# Protein content of proximal colon biopsies from children with and without ulcerative colitis (1 to 387 of 1551)

Biopsies of the proximal colon were collected from treatment-naïve children with and without ulcerative colitis, and their proteins were measured by label-free mass spectrometry. The extent of colonic inflammation in ulcerative colitis varies between patients, so proximal samples range from unaffected to inflamed mucosa.

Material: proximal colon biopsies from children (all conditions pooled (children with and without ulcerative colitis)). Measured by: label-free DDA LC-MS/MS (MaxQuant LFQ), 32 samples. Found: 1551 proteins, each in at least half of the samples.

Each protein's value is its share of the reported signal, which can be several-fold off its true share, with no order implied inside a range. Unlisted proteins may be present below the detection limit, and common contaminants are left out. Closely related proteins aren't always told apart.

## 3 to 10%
ACTG1 (Actin, cytoplasmic 2); ALB (Albumin); H2BC12/H2BC12L (Histone H2B type 1-K); H4C1 (Histone H4).

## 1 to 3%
H2AC14/H2AC12/H2AJ/… (Histone H2A type 1-J); H3C15/H3-4/H3C1/… (Histone H3.2); HBA1 (Hemoglobin subunit alpha); HBB (Hemoglobin subunit beta); IGHA1 (Immunoglobulin heavy constant alpha 1); KRT8 (Keratin, type II cytoskeletal 8); VIM (Vimentin).

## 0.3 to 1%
AGR2 (Anterior gradient protein 2 homolog); ALDOA (Fructose-bisphosphate aldolase A); ANXA2/ANXA2P2 (Annexin A2); ATP5F1A (ATP synthase F(1) complex subunit alpha, mitochondrial); ATP5F1B (ATP synthase F(1) complex subunit beta, mitochondrial); CFL1 (Cofilin-1); CLCA1 (Calcium-activated chloride channel regulator 1); COL6A3 (Collagen alpha-3(VI) chain); EEF1A1P5/EEF1A1 (Putative elongation factor 1-alpha-like 3); EEF2 (Elongation factor 2); ENO1 (Alpha-enolase); EPX (Eosinophil peroxidase); FBN1 (Fibrillin-1); FCGBP (IgGFc-binding protein); FLNA (Filamin-A); GAPDH (Glyceraldehyde-3-phosphate dehydrogenase); H1-4 (Histone H1.4); HSP90B1 (Endoplasmin).
HSPA5 (Endoplasmic reticulum chaperone BiP); HSPA8 (Heat shock cognate 71 kDa protein); HSPD1 (60 kDa heat shock protein, mitochondrial); IGHG1 (Immunoglobulin heavy constant gamma 1); IGKC (Immunoglobulin kappa constant); IGLC3/IGLC2 (Immunoglobulin lambda constant 3); KRT18 (Keratin, type I cytoskeletal 18); KRT19 (Keratin, type I cytoskeletal 19); KRT20 (Keratin, type I cytoskeletal 20); LGALS1 (Galectin-1); LGALS4 (Galectin-4); LMNA (Prelamin-A/C); MSN (Moesin); MUC2 (Mucin-2); MYH9 (Myosin-9); PDIA3 (Protein disulfide-isomerase A3); PGK1 (Phosphoglycerate kinase 1); PLEC (Plectin).
PPIA (Peptidyl-prolyl cis-trans isomerase A); S100A6 (Protein S100-A6); SLC25A5 (ADP/ATP translocase 2); TPI1 (Triosephosphate isomerase); TUBA1B/TUBA1A/TUBA1C/… (Tubulin alpha-1B chain); TUBB4B/TUBB4A (Tubulin beta-4B chain); YWHAZ (14-3-3 protein zeta/delta).

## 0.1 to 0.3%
ACTC1/ACTA1 (Actin, alpha cardiac muscle 1); ACTN4 (Alpha-actinin-4); ALDH2 (Aldehyde dehydrogenase, mitochondrial); ANXA5 (Annexin A5); ANXA6 (Annexin A6); APOA1 (Apolipoprotein A-I); ATP1A1 (Sodium/potassium-transporting ATPase subunit alpha-1); CA2 (Carbonic anhydrase 2); CALM3/CALM2/CALM1 (Calmodulin-3); CALR (Calreticulin); CAP1 (Adenylyl cyclase-associated protein 1); CLIC1 (Chloride intracellular channel protein 1).
CLTC (Clathrin heavy chain 1); COL1A1 (Collagen alpha-1(I) chain); COL1A2 (Collagen alpha-2(I) chain); COL6A1 (Collagen alpha-1(VI) chain); COL6A2 (Collagen alpha-2(VI) chain); CORO1A (Coronin-1A); COX5B (Cytochrome c oxidase subunit 5B, mitochondrial); DCN (Decorin); DEFA3 (Neutrophil defensin 3); DSP (Desmoplakin); EEF1G (Elongation factor 1-gamma); EZR (Ezrin).
FLNB (Filamin-B); GPI (Glucose-6-phosphate isomerase); GSN (Gelsolin); GSTP1 (Glutathione S-transferase P); H1-0 (Histone H1.0); H1-5 (Histone H1.5); HADHA (Trifunctional enzyme subunit alpha, mitochondrial); HMGB1/HMGB1P1 (High mobility group protein B1); HNRNPA2B1 (Heterogeneous nuclear ribonucleoproteins A2/B1); HNRNPC (Heterogeneous nuclear ribonucleoproteins C1/C2); HNRNPK (Heterogeneous nuclear ribonucleoprotein K); HNRNPM (Heterogeneous nuclear ribonucleoprotein M).
HNRNPU (Heterogeneous nuclear ribonucleoprotein U); HP/HPR (Haptoglobin); HSP90AA1 (Heat shock protein HSP 90-alpha); HSP90AB1 (Heat shock protein HSP 90-beta); HSPA1B/HSPA1A (Heat shock 70 kDa protein 1B); HSPA9 (Stress-70 protein, mitochondrial); HSPB1 (Heat shock protein beta-1); HSPG2 (Basement membrane-specific heparan sulfate proteoglycan core protein); IGHA2 (Immunoglobulin heavy constant alpha 2 (A2m marker)); LCP1 (Plastin-2); LDHA (L-lactate dehydrogenase A chain); LGALS3 (Galectin-3).
LMNB1 (Lamin-B1); MDH1 (Malate dehydrogenase, cytoplasmic); MDH2 (Malate dehydrogenase, mitochondrial); MT-CO2 (Cytochrome c oxidase subunit 2); MVP (Major vault protein); MYH11 (Myosin-11); MYH14 (Myosin-14); MYL6 (Myosin light polypeptide 6); NCL (Nucleolin); P4HB (Protein disulfide-isomerase); PCBP1 (Poly(rC)-binding protein 1); PDIA4 (Protein disulfide-isomerase A4).
PDIA6 (Protein disulfide-isomerase A6); PEBP1 (Phosphatidylethanolamine-binding protein 1); PFN1 (Profilin-1); PHB1 (Prohibitin 1); PIGR (Polymeric immunoglobulin receptor); PKM (Pyruvate kinase PKM); POSTN (Periostin); PPIB (Peptidyl-prolyl cis-trans isomerase B); PRDX1 (Peroxiredoxin-1); PRG2 (Bone marrow proteoglycan); PRG3 (Proteoglycan 3); PSME2 (Proteasome activator complex subunit 2).
RAB1A (Ras-related protein Rab-1A); RAC2 (Ras-related C3 botulinum toxin substrate 2); RNASE3 (Eosinophil cationic protein); RPL3 (Large ribosomal subunit protein uL3); RPL4 (Large ribosomal subunit protein uL4); RPL7A (Large ribosomal subunit protein eL8); RPN1 (Dolichyl-diphosphooligosaccharide--protein glycosyltransferase subunit 1); RPS2 (Small ribosomal subunit protein uS5); RPS3A (Small ribosomal subunit protein eS1); RPS5 (Small ribosomal subunit protein uS7); RRBP1 (Ribosome-binding protein 1); S100A11 (Protein S100-A11).
SERPINA1 (Alpha-1-antitrypsin); SLC25A3 (Solute carrier family 25 member 3); SQOR (Sulfide:quinone oxidoreductase, mitochondrial); TAGLN (Transgelin); TAGLN2 (Transgelin-2); TALDO1 (Transaldolase); TF (Serotransferrin); TKT (Transketolase); TLN1 (Talin-1); TPM3 (Tropomyosin alpha-3 chain); TUBB (Tubulin beta chain); TXNDC5 (Thioredoxin domain-containing protein 5).
UGT2B17/UGT2B15 (UDP-glucuronosyltransferase 2B17); VCL (Vinculin); VCP (Transitional endoplasmic reticulum ATPase); VIL1 (Villin-1).

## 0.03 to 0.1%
A2M (Alpha-2-macroglobulin); ACAA2 (3-ketoacyl-CoA thiolase, mitochondrial); ACADVL (Very long-chain specific acyl-CoA dehydrogenase, mitochondrial); ACO2 (Aconitate hydratase, mitochondrial); ACTN1 (Alpha-actinin-1); ACTR3 (Actin-related protein 3); ADH1B (All-trans-retinol dehydrogenase [NAD(+)] ADH1B); ADH1C (Alcohol dehydrogenase 1C); AHNAK (Neuroblast differentiation-associated protein AHNAK); AKR1A1 (Aldo-keto reductase family 1 member A1); ALDH1A1 (Aldehyde dehydrogenase 1A1); ANXA1 (Annexin A1); ANXA4 (Annexin A4); ANXA7 (Annexin A7); AOC3 (Amine oxidase [copper-containing] 3); ARCN1 (Coatomer subunit delta); ARHGDIA (Rho GDP-dissociation inhibitor 1); ARPC1B (Actin-related protein 2/3 complex subunit 1B); ARPC4 (Actin-related protein 2/3 complex subunit 4); ATP2A2 (Sarcoplasmic/endoplasmic reticulum calcium ATPase 2); ATP5F1C (ATP synthase F(1) complex subunit gamma, mitochondrial); ATP5F1EP2/ATP5F1E (ATP synthase subunit epsilon-like protein, mitochondrial).
ATP5PB (ATP synthase peripheral stalk subunit b, mitochondrial); ATP5PD (ATP synthase peripheral stalk subunit d, mitochondrial); ATP5PO (ATP synthase peripheral stalk subunit OSCP, mitochondrial); B2M (Beta-2-microglobulin); BCAP31 (B-cell receptor-associated protein 31); C3 (Complement C3); CALD1 (Caldesmon); CANX (Calnexin); CAPZA1 (F-actin-capping protein subunit alpha-1); CAPZB (F-actin-capping protein subunit beta); CAT (Catalase); CCT2 (T-complex protein 1 subunit beta); CCT3 (T-complex protein 1 subunit gamma); CCT4 (T-complex protein 1 subunit delta); CCT7 (T-complex protein 1 subunit eta); CCT8 (T-complex protein 1 subunit theta); CD9 (CD9 antigen); CDC42 (Cell division control protein 42 homolog); CKAP4 (Cytoskeleton-associated protein 4); CKB (Creatine kinase B-type); CKMT1A (Creatine kinase U-type, mitochondrial); CLC (Galectin-10).
CNDP2 (Cytosolic non-specific dipeptidase); COL14A1 (Collagen alpha-1(XIV) chain); COPA (Coatomer subunit alpha); COPB2 (Coatomer subunit beta'); COTL1 (Coactosin-like protein); COX4I1 (Cytochrome c oxidase subunit 4 isoform 1, mitochondrial); COX5A (Cytochrome c oxidase subunit 5A, mitochondrial); COX6C (Cytochrome c oxidase subunit 6C); CPA3 (Mast cell carboxypeptidase A); CS (Citrate synthase, mitochondrial); CTNNA1 (Catenin alpha-1); CTNND1 (Catenin delta-1); CTSB (Cathepsin B); CTSD (Cathepsin D); CTSG (Cathepsin G); DDX17 (Probable ATP-dependent RNA helicase DDX17); DES (Desmin); DHX9 (ATP-dependent RNA helicase A); DLD (Dihydrolipoyl dehydrogenase, mitochondrial); DYNC1H1 (Cytoplasmic dynein 1 heavy chain 1); ECH1 (Delta(3,5)-Delta(2,4)-dienoyl-CoA isomerase, mitochondrial); EEF1D (Elongation factor 1-delta).
EIF4A1 (Eukaryotic initiation factor 4A-I); EIF5A/EIF5A2/EIF5AL1 (Eukaryotic translation initiation factor 5A-1); EMILIN1 (EMILIN-1); EPCAM (Epithelial cell adhesion molecule); ERP29 (Endoplasmic reticulum resident protein 29); ETFA (Electron transfer flavoprotein subunit alpha, mitochondrial); ETHE1 (Persulfide dioxygenase ETHE1, mitochondrial); FABP1 (Fatty acid-binding protein, liver); FABP5 (Fatty acid-binding protein 5); FGA (Fibrinogen alpha chain); FGB (Fibrinogen beta chain); FGG (Fibrinogen gamma chain); FH (Fumarate hydratase, mitochondrial); FN1 (Fibronectin); GANAB (Neutral alpha-glucosidase AB); GDI2 (Rab GDP dissociation inhibitor beta); GLUD1/GLUD2 (Glutamate dehydrogenase 1, mitochondrial); GMDS (GDP-mannose 4,6 dehydratase); GNAI2 (Guanine nucleotide-binding protein G(i) subunit alpha-2); GNB2 (Guanine nucleotide-binding protein G(I)/G(S)/G(T) subunit beta-2); H1-2 (Histone H1.2); H2BC11 (Histone H2B type 1-J).
HADH (Hydroxyacyl-coenzyme A dehydrogenase, mitochondrial); HADHB (Trifunctional enzyme subunit beta, mitochondrial); HLA-A (HLA class I histocompatibility antigen, A alpha chain); HMGCS2 (Hydroxymethylglutaryl-CoA synthase, mitochondrial); HNRNPA1/HNRNPA1L3 (Heterogeneous nuclear ribonucleoprotein A1); HNRNPD (Heterogeneous nuclear ribonucleoprotein D0); HNRNPH1 (Heterogeneous nuclear ribonucleoprotein H); HNRNPL (Heterogeneous nuclear ribonucleoprotein L); HSPE1 (10 kDa heat shock protein, mitochondrial); HYOU1 (Hypoxia up-regulated protein 1); IDH1 (Isocitrate dehydrogenase [NADP] cytoplasmic); IDH2 (Isocitrate dehydrogenase [NADP], mitochondrial); IGHG2 (Immunoglobulin heavy constant gamma 2); IGHG3 (Immunoglobulin heavy constant gamma 3); IGHM (Immunoglobulin heavy constant mu); IMMT (MICOS complex subunit MIC60); IQGAP1 (Ras GTPase-activating-like protein IQGAP1); ITGB1 (Integrin beta-1); JCHAIN (Immunoglobulin J chain); JUP (Junction plakoglobin); KPNB1 (Importin subunit beta-1); LAP3 (Cytosol aminopeptidase).
LASP1 (LIM and SH3 domain protein 1); LDHB (L-lactate dehydrogenase B chain); LMAN1 (Protein ERGIC-53); LMNB2 (Lamin-B2); LRPPRC (Leucine-rich PPR motif-containing protein, mitochondrial); LTF (Lactotransferrin); LUM (Lumican); LYZ (Lysozyme C); MACROH2A1 (Core histone macro-H2A.1); MAOA (Amine oxidase [flavin-containing] A); MPO (Myeloperoxidase); MT1G (Metallothionein-1G); MYO1D (Unconventional myosin-Id); NANS (N-acetylneuraminate-9-phosphate synthase); NME2/NME2P1 (Nucleoside diphosphate kinase B); NPM1 (Nucleophosmin); PABPC1 (Polyadenylate-binding protein 1); PARK7 (Parkinson disease protein 7); PDCD6IP (Programmed cell death 6-interacting protein); PDLIM1 (PDZ and LIM domain protein 1); PGAM1/PGAM2 (Phosphoglycerate mutase 1); PGD (6-phosphogluconate dehydrogenase, decarboxylating).
PHB2 (Prohibitin-2); PRDX2 (Peroxiredoxin-2); PRDX3 (Thioredoxin-dependent peroxide reductase, mitochondrial); PRDX6 (Peroxiredoxin-6); PRKCSH (Glucosidase 2 subunit beta); PRKDC (DNA-dependent protein kinase catalytic subunit); PSMA1 (Proteasome subunit alpha type-1); PSMA3 (Proteasome subunit alpha type-3); PSME1 (Proteasome activator complex subunit 1); PTBP1 (Polypyrimidine tract-binding protein 1); PTMA (Prothymosin alpha); PYGB (Glycogen phosphorylase, brain form); RAB11B (Ras-related protein Rab-11B); RAB1B (Ras-related protein Rab-1B); RAB2A (Ras-related protein Rab-2A); RAB7A (Ras-related protein Rab-7a); RACK1 (Small ribosomal subunit protein RACK1); RAN (GTP-binding nuclear protein Ran); RBMX (RNA-binding motif protein, X chromosome); RHOC (Rho-related GTP-binding protein RhoC); RPL10 (Large ribosomal subunit protein uL16); RPL10A (Large ribosomal subunit protein uL1).
RPL11 (Large ribosomal subunit protein uL5); RPL12 (Large ribosomal subunit protein uL11); RPL13 (Large ribosomal subunit protein eL13); RPL13A (Large ribosomal subunit protein uL13); RPL14 (Large ribosomal subunit protein eL14); RPL15 (Large ribosomal subunit protein eL15); RPL18 (Large ribosomal subunit protein eL18); RPL18A (Large ribosomal subunit protein eL20); RPL19 (Large ribosomal subunit protein eL19); RPL23 (Large ribosomal subunit protein uL14); RPL23A (Large ribosomal subunit protein uL23); RPL26/RPL26L1 (Large ribosomal subunit protein uL24); RPL28 (Large ribosomal subunit protein eL28); RPL29 (Large ribosomal subunit protein eL29); RPL30 (Large ribosomal subunit protein eL30); RPL31 (Large ribosomal subunit protein eL31); RPL34 (Large ribosomal subunit protein eL34); RPL5 (Large ribosomal subunit protein uL18); RPL6 (Large ribosomal subunit protein eL6); RPL7 (Large ribosomal subunit protein uL30); RPL8 (Large ribosomal subunit protein uL2); RPLP0/RPLP0P6 (Large ribosomal subunit protein uL10).
RPLP2 (Large ribosomal subunit protein P2); RPS10 (Small ribosomal subunit protein eS10); RPS11 (Small ribosomal subunit protein uS17); RPS13 (Small ribosomal subunit protein uS15); RPS14 (Small ribosomal subunit protein uS11); RPS15A (Small ribosomal subunit protein uS8); RPS16 (Small ribosomal subunit protein uS9); RPS18 (Small ribosomal subunit protein uS13); RPS19 (Small ribosomal subunit protein eS19); RPS25 (Small ribosomal subunit protein eS25); RPS26/RPS26P11 (Small ribosomal subunit protein eS26); RPS27A (Ubiquitin-ribosomal protein eS31 fusion protein); RPS3 (Small ribosomal subunit protein uS3); RPS4X/RPS4Y2 (Small ribosomal subunit protein eS4, X isoform); RPS6 (Small ribosomal subunit protein eS6); RPS8 (Small ribosomal subunit protein eS8); RPS9 (Small ribosomal subunit protein uS4); RPSA (Small ribosomal subunit protein uS2); S100A4 (Protein S100-A4); S100A8 (Protein S100-A8); S100A9 (Protein S100-A9); SDHA (Succinate dehydrogenase [ubiquinone] flavoprotein subunit, mitochondrial).
SELENBP1 (Methanethiol oxidase); SERBP1 (SERPINE1 mRNA-binding protein 1); SERPINB1 (Leukocyte elastase inhibitor); SFN (14-3-3 protein sigma); SFPQ (Splicing factor, proline- and glutamine-rich); SND1 (Staphylococcal nuclease domain-containing protein 1); SPTAN1 (Spectrin alpha chain, non-erythrocytic 1); SPTBN1 (Spectrin beta chain, non-erythrocytic 1); SRI (Sorcin); SRSF2 (Serine/arginine-rich splicing factor 2); SRSF3 (Serine/arginine-rich splicing factor 3); STT3A (Dolichyl-diphosphooligosaccharide--protein glycosyltransferase subunit STT3A); SUCLG1 (Succinate--CoA ligase [ADP/GDP-forming] subunit alpha, mitochondrial); SUCLG2 (Succinate--CoA ligase [GDP-forming] subunit beta, mitochondrial); TCP1 (T-complex protein 1 subunit alpha); TGFBI (Transforming growth factor-beta-induced protein ig-h3); TGM2 (Protein-glutamine gamma-glutamyltransferase 2); TMEM109 (Voltage-gated monoatomic cation channel TMEM109); TMSB4X (Thymosin beta-4); TPM2 (Tropomyosin beta chain); TPSAB1/TPSB2 (Tryptase alpha/beta-1); TUFM (Elongation factor Tu, mitochondrial).
UBA1 (Ubiquitin-like modifier-activating enzyme 1); UGDH (UDP-glucose 6-dehydrogenase); UGP2 (UTP--glucose-1-phosphate uridylyltransferase); UQCRC1 (Cytochrome b-c1 complex subunit 1, mitochondrial); UQCRC2 (Cytochrome b-c1 complex subunit 2, mitochondrial); UQCRFS1/UQCRFS1P1 (Cytochrome b-c1 complex subunit Rieske, mitochondrial); VDAC1 (Non-selective voltage-gated ion channel VDAC1); VDAC2 (Non-selective voltage-gated ion channel VDAC2); WDR1 (WD repeat-containing protein 1); XRCC5 (X-ray repair cross-complementing protein 5); YWHAB (14-3-3 protein beta/alpha); YWHAE (14-3-3 protein epsilon); YWHAG (14-3-3 protein gamma).

Albumin and haemoglobin sit near the top, reflecting blood and tissue fluid in the biopsy. Epithelial keratins and galectin-4 are present, as are goblet-cell mucus proteins. Immunoglobulin chains and eosinophil peroxidase indicate the immune cells resident in the colonic lamina propria.